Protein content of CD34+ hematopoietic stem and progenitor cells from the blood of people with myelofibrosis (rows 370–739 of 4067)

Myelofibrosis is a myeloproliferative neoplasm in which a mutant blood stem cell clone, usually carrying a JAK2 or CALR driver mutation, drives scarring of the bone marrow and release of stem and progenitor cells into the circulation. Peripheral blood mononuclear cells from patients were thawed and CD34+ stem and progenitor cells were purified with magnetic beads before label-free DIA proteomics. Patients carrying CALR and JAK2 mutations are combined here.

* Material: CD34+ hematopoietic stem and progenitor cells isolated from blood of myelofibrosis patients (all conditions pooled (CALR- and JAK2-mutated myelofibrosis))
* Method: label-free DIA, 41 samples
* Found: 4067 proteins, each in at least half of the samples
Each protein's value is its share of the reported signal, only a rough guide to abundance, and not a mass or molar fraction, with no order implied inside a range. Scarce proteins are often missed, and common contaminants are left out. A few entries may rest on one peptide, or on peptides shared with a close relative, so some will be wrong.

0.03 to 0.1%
gene_name	protein_name
AARS1	Alanine--tRNA ligase, cytoplasmic
ACAA2	3-ketoacyl-CoA thiolase, mitochondrial
ACADM	Medium-chain specific acyl-CoA dehydrogenase, mitochondrial
ACLY	ATP-citrate synthase
ACOT1	Acyl-coenzyme A thioesterase 1
ACOT7	Cytosolic acyl coenzyme A thioester hydrolase
ACTG1	Actin, cytoplasmic 2
ACTL6A	Actin-like protein 6A
ACTN4	Alpha-actinin-4
ACTR1A	Alpha-centractin
ADH5	Alcohol dehydrogenase class-3
AHSA1	Activator of 90 kDa heat shock protein ATPase homolog 1
AKR1B1	Aldo-keto reductase family 1 member B1
AKR7A2	Aflatoxin B1 aldehyde reductase member 2
ALDH6A1	Methylmalonate-semialdehyde/malonate-semialdehyde dehydrogenase [acylating], mitochondrial
ANP32B	Acidic leucine-rich nuclear phosphoprotein 32 family member B
ANXA2	Annexin A2
ANXA3	Annexin A3
APEH	Acylamino-acid-releasing enzyme
APRT	Adenine phosphoribosyltransferase
ARGLU1	Arginine and glutamate-rich protein 1
ARHGAP1	Rho GTPase-activating protein 1
ARPC2	Actin-related protein 2/3 complex subunit 2
ARPC5	Actin-related protein 2/3 complex subunit 5
ASAH1	Acid ceramidase
ATP1A1	Sodium/potassium-transporting ATPase subunit alpha-1
ATP5PB	ATP synthase peripheral stalk subunit b, mitochondrial
ATP5PD	ATP synthase peripheral stalk subunit d, mitochondrial
ATP5PF	ATP synthase peripheral stalk subunit F6, mitochondrial
ATP6V0D1	V-type proton ATPase subunit d 1
ATP6V1A	V-type proton ATPase catalytic subunit A
ATP6V1B2	V-type proton ATPase subunit B, brain isoform
ATP6V1G1	V-type proton ATPase subunit G 1
AZU1	Azurocidin
B2M	Beta-2-microglobulin
BCLAF1	Bcl-2-associated transcription factor 1
BLVRB	Flavin reductase (NADPH)
BST1	ADP-ribosyl cyclase/cyclic ADP-ribose hydrolase 2
BUB3	Mitotic checkpoint protein BUB3
C19orf53	Leydig cell tumor 10 kDa protein homolog
CA2	Carbonic anhydrase 2
CACNG6	Voltage-dependent calcium channel gamma-6 subunit
CALD1	Caldesmon
CALU	Calumenin
CAND1	Cullin-associated NEDD8-dissociated protein 1
CAPN1	Calpain-1 catalytic subunit
CAPRIN1	Caprin-1
CAPZA2	F-actin-capping protein subunit alpha-2
CAPZB	F-actin-capping protein subunit beta
CAST	Calpastatin
CBR1	Carbonyl reductase [NADPH] 1
CCAR2	Cell cycle and apoptosis regulator protein 2
CCT7	T-complex protein 1 subunit eta
CD36	Platelet glycoprotein 4
CDC37	Hsp90 co-chaperone Cdc37
CDIPT	CDP-diacylglycerol--inositol 3-phosphatidyltransferase
CIRBP	Cold-inducible RNA-binding protein
CLTC	Clathrin heavy chain 1
CLU	Clusterin
CMPK1	UMP-CMP kinase
CNN2	Calponin-2
COPA	Coatomer subunit alpha
COPB2	Coatomer subunit beta'
CORO1C	Coronin-1C
COX6C	Cytochrome c oxidase subunit 6C
CPNE1	Copine-1
CPNE3	Copine-3
CPSF1	Cleavage and polyadenylation specificity factor subunit 1
CPT1A	Carnitine O-palmitoyltransferase 1, liver isoform
CSK	Tyrosine-protein kinase CSK
CYB5R3	NADH-cytochrome b5 reductase 3
CYC1	Cytochrome c1, heme protein, mitochondrial
CYRIB	CYFIP-related Rac1 interactor B
DAD1	Dolichyl-diphosphooligosaccharide--protein glycosyltransferase subunit DAD1
DBNL	Drebrin-like protein
DCTN2	Dynactin subunit 2
DDAH2	Putative hydrolase DDAH2
DDX1	ATP-dependent RNA helicase DDX1
DDX23	Probable ATP-dependent RNA helicase DDX23
DHRS7	Dehydrogenase/reductase SDR family member 7
DIAPH1	Protein diaphanous homolog 1
DLAT	Dihydrolipoyllysine-residue acetyltransferase component of pyruvate dehydrogenase complex, mitochondrial
DLST	Dihydrolipoyllysine-residue succinyltransferase component of 2-oxoglutarate dehydrogenase complex, mitochondrial
DNAJC9	DnaJ homolog subfamily C member 9
DPF2	Zinc finger protein ubi-d4
DUT	Deoxyuridine 5'-triphosphate nucleotidohydrolase, mitochondrial
ECHS1	Enoyl-CoA hydratase, mitochondrial
ECI1	Enoyl-CoA delta isomerase 1, mitochondrial
EEF1B2	Elongation factor 1-beta
EEF1G	Elongation factor 1-gamma
EFHD2	EF-hand domain-containing protein D2
EFTUD2	116 kDa U5 small nuclear ribonucleoprotein component
EIF2S2	Eukaryotic translation initiation factor 2 subunit 2
EIF3E	Eukaryotic translation initiation factor 3 subunit E
EIF3G	Eukaryotic translation initiation factor 3 subunit G
EIF3I	Eukaryotic translation initiation factor 3 subunit I
EIF3L	Eukaryotic translation initiation factor 3 subunit L
EIF4EBP1	Eukaryotic translation initiation factor 4E-binding protein 1
EIF5	Eukaryotic translation initiation factor 5
EPRS1	Bifunctional glutamate/proline--tRNA ligase
ERH	Enhancer of rudimentary homolog
ERLIN1	Erlin-1
ESYT2	Extended synaptotagmin-2
EZR	Ezrin
FAH	Fumarylacetoacetase
FDPS	Farnesyl pyrophosphate synthase
FH	Fumarate hydratase, mitochondrial
FLNB	Filamin-B
FLOT2	Flotillin-2
FXN	Frataxin, mitochondrial
G3BP1	Ras GTPase-activating protein-binding protein 1
G6PD	Glucose-6-phosphate 1-dehydrogenase
GAR1	H/ACA ribonucleoprotein complex subunit 1
GET3	ATPase GET3
GGCT	Gamma-glutamylcyclotransferase
GLO1	Lactoylglutathione lyase
GLUD1	Glutamate dehydrogenase 1, mitochondrial
GNAI2	Guanine nucleotide-binding protein G(i) subunit alpha-2
GP1BA	Platelet glycoprotein Ib alpha chain
GPD2	Glycerol-3-phosphate dehydrogenase, mitochondrial
GPX1	Glutathione peroxidase 1
GRHPR	Glyoxylate reductase/hydroxypyruvate reductase
GSS	Glutathione synthetase
GTF2I	General transcription factor II-I
H1-10	Histone H1.10
H1-2	Histone H1.2
HARS1	Histidine--tRNA ligase, cytoplasmic
HBA1	Hemoglobin subunit alpha
HCLS1	Hematopoietic lineage cell-specific protein
HDGF	Hepatoma-derived growth factor
HEBP2	Heme-binding protein 2
HEXB	Beta-hexosaminidase subunit beta
HIBADH	3-hydroxyisobutyrate dehydrogenase, mitochondrial
HNRNPAB	Heterogeneous nuclear ribonucleoprotein A/B
HNRNPL	Heterogeneous nuclear ribonucleoprotein L
HPRT1	Hypoxanthine-guanine phosphoribosyltransferase
HSD17B10	3-hydroxyacyl-CoA dehydrogenase type-2
HSD17B12	Very-long-chain 3-oxoacyl-CoA reductase
HSD17B4	Peroxisomal multifunctional enzyme type 2
HSDL2	Hydroxysteroid dehydrogenase-like protein 2
IARS2	Isoleucine--tRNA ligase, mitochondrial
IDH1	Isocitrate dehydrogenase [NADP] cytoplasmic
IGKC	Immunoglobulin kappa constant
IL16	Pro-interleukin-16
ILK	Scaffold protein ILK
IMPA1	Inositol monophosphatase 1
IMPDH2	Inosine-5'-monophosphate dehydrogenase 2
ITGA2B	Integrin alpha-IIb
ITGAM	Integrin alpha-M
ITGB2	Integrin beta-2
IVD	Isovaleryl-CoA dehydrogenase, mitochondrial
KARS1	Lysine--tRNA ligase
KIF2A	Kinesin-like protein KIF2A
KPNB1	Importin subunit beta-1
LAMP2	Lysosome-associated membrane glycoprotein 2
LAP3	Cytosol aminopeptidase
LARS1	Leucine--tRNA ligase, cytoplasmic
LBR	Delta(14)-sterol reductase LBR
LMAN1	Protein ERGIC-53
LMAN2	Vesicular integral-membrane protein VIP36
LMNA	Prelamin-A/C
LRPPRC	Leucine-rich PPR motif-containing protein, mitochondrial
LRRFIP1	Leucine-rich repeat flightless-interacting protein 1
LSM8	U6 snRNA-associated Sm-like protein LSm8
LUC7L2	Putative RNA-binding protein Luc7-like 2
MAP4	Microtubule-associated protein 4
MAPRE2	Microtubule-associated protein RP/EB family member 2
MAT2A	S-adenosylmethionine synthase isoform type-2
MAT2B	Methionine adenosyltransferase 2 subunit beta
MCM4	DNA replication licensing factor MCM4
MCM5	DNA replication licensing factor MCM5
MCM6	DNA replication licensing factor MCM6
MCM7	DNA replication licensing factor MCM7
ME2	NAD-dependent malic enzyme, mitochondrial
MLEC	Malectin
MMP9	Matrix metalloproteinase-9
MMRN1	Multimerin-1
MNDA	Myeloid cell nuclear differentiation antigen
MOGS	Mannosyl-oligosaccharide glucosidase
MRPL12	Large ribosomal subunit protein bL12m
MSH6	DNA mismatch repair protein Msh6
MTA2	Metastasis-associated protein MTA2
MYL9	Myosin regulatory light polypeptide 9
NAGK	N-acetyl-D-glucosamine kinase
NDUFB10	NADH dehydrogenase [ubiquinone] 1 beta subcomplex subunit 10
NDUFB11	NADH dehydrogenase [ubiquinone] 1 beta subcomplex subunit 11, mitochondrial
NDUFB4	NADH dehydrogenase [ubiquinone] 1 beta subcomplex subunit 4
NDUFB6	NADH dehydrogenase [ubiquinone] 1 beta subcomplex subunit 6
NDUFS3	NADH dehydrogenase [ubiquinone] iron-sulfur protein 3, mitochondrial
NDUFV2	NADH dehydrogenase [ubiquinone] flavoprotein 2, mitochondrial
NIPSNAP2	Protein NipSnap homolog 2
NIPSNAP3A	Protein NipSnap homolog 3A
NME1	Nucleoside diphosphate kinase A
NONO	Non-POU domain-containing octamer-binding protein
NUCB2	Nucleobindin-2
NUDT21	Cleavage and polyadenylation specificity factor subunit 5
NUMA1	Nuclear mitotic apparatus protein 1
NUP210	Nuclear pore membrane glycoprotein 210
OLA1	Obg-like ATPase 1
OPA1	Dynamin-like GTPase OPA1, mitochondrial
OTUB1	Ubiquitin thioesterase OTUB1
PABPN1	Polyadenylate-binding protein 2
PAFAH1B1	Platelet-activating factor acetylhydrolase IB subunit beta
PAK2	Serine/threonine-protein kinase PAK 2
PCBP2	Poly(rC)-binding protein 2
PCK2	Phosphoenolpyruvate carboxykinase [GTP], mitochondrial
PDAP1	28 kDa heat- and acid-stable phosphoprotein
PDCD4	Programmed cell death protein 4
PDCD6IP	Programmed cell death 6-interacting protein
PLEK	Pleckstrin
PLIN3	Perilipin-3
PML	Protein PML
PPM1F	Protein phosphatase 1F
PPP2R1A	Serine/threonine-protein phosphatase 2A 65 kDa regulatory subunit A alpha isoform
PRCP	Lysosomal Pro-X carboxypeptidase
PRKDC	DNA-dependent protein kinase catalytic subunit
PRPF19	Pre-mRNA-processing factor 19
PRPF8	Pre-mRNA-processing-splicing factor 8
PSMA1	Proteasome subunit alpha type-1
PSMA3	Proteasome subunit alpha type-3
PSMA6	Proteasome subunit alpha type-6
PSMB10	Proteasome subunit beta type-10
PSMB2	Proteasome subunit beta type-2
PSMB6	Proteasome subunit beta type-6
PSMD11	26S proteasome non-ATPase regulatory subunit 11
PSMD12	26S proteasome non-ATPase regulatory subunit 12
PSMD2	26S proteasome non-ATPase regulatory subunit 2
PTBP1	Polypyrimidine tract-binding protein 1
PTGES3	Prostaglandin E synthase 3
PTGS1	Prostaglandin G/H synthase 1
PUF60	Poly(U)-binding-splicing factor PUF60
PYGB	Glycogen phosphorylase, brain form
PYGL	Glycogen phosphorylase, liver form
RAB18	Ras-related protein Rab-18
RAB2A	Ras-related protein Rab-2A
RACK1	Small ribosomal subunit protein RACK1
RAD23B	UV excision repair protein RAD23 homolog B
RAD50	DNA repair protein RAD50
RBBP7	Histone-binding protein RBBP7
RBM25	RNA-binding protein 25
RCC1	Regulator of chromosome condensation
RCN1	Reticulocalbin-1
RETN	Resistin
RHOG	Rho-related GTP-binding protein RhoG
RNASEH2A	Ribonuclease H2 subunit A
RPL10A	Large ribosomal subunit protein uL1
RPL11	Large ribosomal subunit protein uL5
RPL13	Large ribosomal subunit protein eL13
RPL22	Large ribosomal subunit protein eL22
RPL27	Large ribosomal subunit protein eL27
RPL29	Large ribosomal subunit protein eL29
RPL3	Large ribosomal subunit protein uL3
RPL35	Large ribosomal subunit protein uL29
RPL38	Large ribosomal subunit protein eL38
RPL7	Large ribosomal subunit protein uL30
RPL7A	Large ribosomal subunit protein eL8
RPS13	Small ribosomal subunit protein uS15
RPS15A	Small ribosomal subunit protein uS8
RPS16	Small ribosomal subunit protein uS9
RPS17	Small ribosomal subunit protein eS17
RPS18	Small ribosomal subunit protein uS13
RPS25	Small ribosomal subunit protein eS25
RPS26	Small ribosomal subunit protein eS26
RPS27L	Ribosomal protein eS27-like
RPS3A	Small ribosomal subunit protein eS1
RPS7	Small ribosomal subunit protein eS7
RPS8	Small ribosomal subunit protein eS8
RPSA	Small ribosomal subunit protein uS2
RSU1	Ras suppressor protein 1
RTN4	Reticulon-4
RUVBL2	RuvB-like 2
S100A11	Protein S100-A11
SAE1	SUMO-activating enzyme subunit 1
SAMHD1	Deoxynucleoside triphosphate triphosphohydrolase SAMHD1
SARNP	SAP domain-containing ribonucleoprotein
SARS1	Serine--tRNA ligase, cytoplasmic
SCCPDH	Saccharopine dehydrogenase-like oxidoreductase
SEC22B	Vesicle-trafficking protein SEC22b
SEPTIN6	Septin-6
SEPTIN7	Septin-7
SEPTIN9	Septin-9
SERBP1	SERPINE1 mRNA-binding protein 1
SERPINB9	Serpin B9
SF1	Splicing factor 1
SF3A1	Splicing factor 3A subunit 1
SF3A3	Splicing factor 3A subunit 3
SF3B1	Splicing factor 3B subunit 1
SFXN1	Sideroflexin-1
SHMT2	Serine hydroxymethyltransferase, mitochondrial
SKP1	S-phase kinase-associated protein 1
SLC25A24	Mitochondrial adenyl nucleotide antiporter SLC25A24
SLC25A3	Solute carrier family 25 member 3
SLC25A5	ADP/ATP translocase 2
SLC9A3R1	
SMARCA5	SWI/SNF-related matrix-associated actin-dependent regulator of chromatin subfamily A member 5
SMARCE1	SWI/SNF-related matrix-associated actin-dependent regulator of chromatin subfamily E member 1
SMC3	Structural maintenance of chromosomes protein 3
SMIM20	Small integral membrane protein 20
SNAP23	Synaptosomal-associated protein 23
SNRNP70	U1 small nuclear ribonucleoprotein 70 kDa
SNRPD3	Small nuclear ribonucleoprotein Sm D3
SOD2	Superoxide dismutase [Mn], mitochondrial
SORD	Sorbitol dehydrogenase
SPCS1	Signal peptidase complex subunit 1
SPCS3	Signal peptidase complex subunit 3
SPN	Leukosialin
SPTAN1	Spectrin alpha chain, non-erythrocytic 1
SQOR	Sulfide:quinone oxidoreductase, mitochondrial
SRM	Spermidine synthase
SRPRB	Signal recognition particle receptor subunit beta
SRSF3	Serine/arginine-rich splicing factor 3
SRSF7	Serine/arginine-rich splicing factor 7
SSR4	Translocon-associated protein subunit delta
SSRP1	FACT complex subunit SSRP1
STIM1	Stromal interaction molecule 1
STK40	Serine/threonine-protein kinase 40
STRAP	Serine-threonine kinase receptor-associated protein
STX7	Syntaxin-7
SUCLA2	Succinate--CoA ligase [ADP-forming] subunit beta, mitochondrial
SUCLG2	Succinate--CoA ligase [GDP-forming] subunit beta, mitochondrial
SUMO2	Small ubiquitin-related modifier 2
SUPT16H	FACT complex subunit SPT16
TARS1	Threonine--tRNA ligase 1, cytoplasmic
TBCB	Tubulin-folding cofactor B
TCEA1	Transcription elongation factor A protein 1
TCP1	T-complex protein 1 subunit alpha
TES	Testin
TFAM	Transcription factor A, mitochondrial
THRAP3	Thyroid hormone receptor-associated protein 3
TMCO1	Calcium load-activated calcium channel
TMED10	Transmembrane emp24 domain-containing protein 10
TMED5	Transmembrane emp24 domain-containing protein 5
TMED9	Transmembrane emp24 domain-containing protein 9
TMEM43	Transmembrane protein 43
TMEM64	Transmembrane protein 64
TNPO1	Transportin-1
TOMM6	Mitochondrial import receptor subunit TOM6 homolog
TOMM70	Mitochondrial import receptor subunit TOM70
TOP2B	DNA topoisomerase 2-beta
TOR1AIP1	Torsin-1A-interacting protein 1
TPD52L2	Tumor protein D54
TSN	Translin
TST	Thiosulfate sulfurtransferase
TTLL12	Tubulin--tyrosine ligase-like protein 12
TUBA4A	Tubulin alpha-4A chain
TUBB3	Tubulin beta-3 chain
TXNDC5	Thioredoxin domain-containing protein 5
TXNL1	Thioredoxin-like protein 1
UBA2	SUMO-activating enzyme subunit 2
UBE2I	SUMO-conjugating enzyme UBC9
UBTF	Nucleolar transcription factor 1
UGGT1	UDP-glucose:glycoprotein glucosyltransferase 1
UNC13D	Protein unc-13 homolog D
UQCRB	Cytochrome b-c1 complex subunit 7
UQCRC2	Cytochrome b-c1 complex subunit 2, mitochondrial
USP14	Ubiquitin carboxyl-terminal hydrolase 14
VAPA	Vesicle-associated membrane protein-associated protein A
VARS1	Valine--tRNA ligase
VASP	Vasodilator-stimulated phosphoprotein
VAT1	Synaptic vesicle membrane protein VAT-1 homolog
VDAC2	Non-selective voltage-gated ion channel VDAC2
VDAC3	Non-selective voltage-gated ion channel VDAC3
VPS35	Vacuolar protein sorting-associated protein 35
WAS	Actin nucleation-promoting factor WAS
WRNIP1	ATPase WRNIP1
YARS1	Tyrosine--tRNA ligase, cytoplasmic
YBX1	Y-box-binding protein 1
ZNF207	BUB3-interacting and GLEBS motif-containing protein ZNF207

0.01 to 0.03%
gene	name
AIMP1	Aminoacyl tRNA synthase complex-interacting multifunctional protein 1
CRYZ	Quinone oxidoreductase